# istr-1 (IST1 homolog), Caenorhabditis elegans

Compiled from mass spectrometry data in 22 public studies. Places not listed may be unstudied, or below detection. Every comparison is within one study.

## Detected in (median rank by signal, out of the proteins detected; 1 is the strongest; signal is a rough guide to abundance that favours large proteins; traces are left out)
• young adult  #1300 of 5200 (2 studies, 1000 to 1500)
• whole organism  #1300 of 4100 (6 studies, 680 to 2300)
• embryo  #960 of 1900 (1 study)
• dauer larva  #1200 of 3100 (1 study)
• whole body  #1600 of 5100 (5 studies, 1100 to 1900)
• whole animal  #1600 of 4700 (2 studies, 1100 to 2000)
• larva  #1800 of 3300 (1 study)

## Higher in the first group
• UV-B (60 mJ/cm2, 6 h) vs mock treatment, in whole L1 larvae of Caenorhabditis elegans (wild type N2): 1.5× (n=5)
• UV-B (60 mJ/cm2, 6 h) vs mock treatment, in whole L1 larvae of Caenorhabditis elegans lin-52(n771) mutants: 1.6× (n=5)
• day 6 vs day 0, wild type, in insoluble protein aggregates from Caenorhabditis elegans: 2.4× (n=3)

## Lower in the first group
• added Sip1 vs no added chaperone, in insoluble fraction of lysate from non-synchronized hsp-17 deletion Caenorhabditis elegans heated at 37 °C: 2.1× (n=4)

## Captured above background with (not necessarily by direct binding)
• DAF-16::TurboID pull-down vs control line pull-down, wild-type background, in streptavidin pull-downs of biotinylated proteins from whole Caenorhabditis elegans animals: quantified only in DAF-16 wild type (n=3)
• DAF-16::TurboID pull-down in daf-2(e1370) vs control line pull-down, in streptavidin pull-downs of biotinylated proteins from whole Caenorhabditis elegans animals: quantified only in DAF-16 daf-2 (n=3)
• TurboID::PRG-1 pull-down vs TurboID::PIE-1 3'UTR control, in TurboID proximity-labelling pull-downs from adult Caenorhabditis elegans: 4.3× (n=3)